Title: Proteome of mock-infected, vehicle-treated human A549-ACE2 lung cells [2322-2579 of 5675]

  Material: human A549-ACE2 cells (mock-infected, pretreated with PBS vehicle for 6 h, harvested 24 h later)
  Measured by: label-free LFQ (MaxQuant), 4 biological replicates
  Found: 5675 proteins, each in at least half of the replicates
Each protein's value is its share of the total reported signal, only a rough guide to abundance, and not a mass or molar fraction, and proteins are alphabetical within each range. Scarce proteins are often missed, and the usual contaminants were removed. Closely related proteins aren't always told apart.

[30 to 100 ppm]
  ABCD3
  ACAD11
  ACAD9
  ACOX3
  ACTR1B
  ADD1
  AK6
  ANO6
  ARHGEF18
  ARIH1
  ARPC5L
  ATP6V0A1
  ATP6V1C1
  ATP6V1H
  ATXN2
  BIRC6
  BMS1
  BNIP1
  BRCC3
  BRK1
  BROX
  BUD23
  BUD31
  C11orf54
  C2CD3
  CAB39
  CCDC12
  CCDC51
  CCS
  CD68
  CDC42BPB
  CDC73
  CEP290
  CHD2
  CIRBP
  CLMN
  CLN3
  CLPB
  CNOT3
  CNOT9
  COMMD3
  COMMD9
  COPG2
  COX7C
  CUL3
  DAP
  DCPS
  DDAH2
  DDB2
  DEGS1
  DERL2
  DHFR
  DHRS3
  DHX36
  DIDO1
  DIMT1
  DIS3
  DNAAF5
  DNAJC3
  DPM1
  DPY19L1
  DUSP12
  DUSP23
  ECI2
  EIF1AD
  EIF2B1
  EIF4EBP1
  ERAL1
  ERLIN1
  ERLIN2
  ERMP1
  ESF1
  EXOSC4
  EXOSC7
  FHL2
  FLYWCH2
  FNDC3B
  FXR2
  GEMIN4
  GINS2
  GMPPA
  GNAI3
  GOLGB1
  GOLM1
  GORAB
  GPX8
  GSK3B
  GTF2F1
  HDDC3
  HERC4
  HGD
  HIBCH
  HLTF
  HMBS
  HRAS
  HSPA14
  IAH1
  IDH3G
  IFT122
  KIF21A
  KNOP1
  LAMC1
  LEMD2
  LGALS8
  LIMD1
  LIMS1
  LRBA
  LRPAP1
  LSM12
  LSM2
  LTBR
  LUC7L
  LXN
  MACF1
  MARCHF5
  MARCKSL1
  MARK2
  MBOAT7
  MCRIP1
  MED23
  MICA
  MRE11
  MRFAP1
  MRPL2
  MRPL3
  MRPL44
  MRPL45
  MRPL47
  MRPL9
  MRPS28
  MRPS31
  MRPS34
  MSI2
  MTIF3
  MTR
  NAA20
  NCAPH2
  NDUFA10
  NDUFA2
  NDUFAF4
  NDUFB5
  NDUFS5
  NHEJ1
  NHP2
  NHSL3
  NIT1
  NMD3
  NOL11
  NOL3
  NOL6
  NOL7
  NQO2
  NRBP1
  NTMT1
  NUP107
  NUP153
  NUP160
  NXN
  OPA1
  ORMDL2
  OS9
  OSTC
  OXSR1
  PAPSS1
  PCID2
  PCK2
  PCM1
  PDLIM7
  PEA15
  PHAX
  PHKB
  PIK3C3
  PIP4P1
  PLD3
  PLOD1
  POLR1A
  POLR2H
  POLR2I
  PPP1R7
  PPP2R5D
  PQBP1
  PRKCA
  PTER
  PTPN1
  PWP2
  PYCR2
  QRICH1
  RABIF
  RALA
  RAP1GDS1
  RBM17
  RBM27
  RBM47
  RBPMS
  RDH10
  RFC4
  RHOT2
  RNF149
  RNF40
  RRP8
  RRP9
  SEC11A
  SEC22B
  SEC24B
  SEH1L
  SEL1L
  SERINC1
  SH3GL1
  SHC1
  SLC20A1
  SLC39A7
  SLC49A4
  SLC4A1AP
  SMARCD1
  SPECC1
  SRP19
  SRPK1
  STK24
  STRBP
  STRN4
  STX8
  SUMF2
  SUPT6H
  SVIL
  TBL3
  TCEAL4
  TEX10
  TFB2M
  TFPI2
  THOC2
  THOC3
  TM9SF4
  TMED3
  TMEM106B
  TNFAIP2
  TNFRSF10B
  TOP2B
  TPX2
  TRIP12
  TRMT1L
  TRMT61A
  UBA5
  UBASH3B
  UBE2G1
  UBE2G2
  UNC13D
  UTP14A
  UTP15
  VPS35L
  WASF2
  WASHC5
  WASL
  WDR82
  XIRP2
  XPNPEP1
  XYLB
  YAP1
  ZNF787